# Daphnia magna APZ42_023701, Uncharacterized protein

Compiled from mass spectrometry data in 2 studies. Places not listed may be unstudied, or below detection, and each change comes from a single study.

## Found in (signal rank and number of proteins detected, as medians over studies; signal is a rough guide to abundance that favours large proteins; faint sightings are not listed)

- whole organism | rank 130 of 2300 (1 study)
- whole body | rank 280 of 4400 (1 study)
- gut | rank 520 of 5000 (1 study)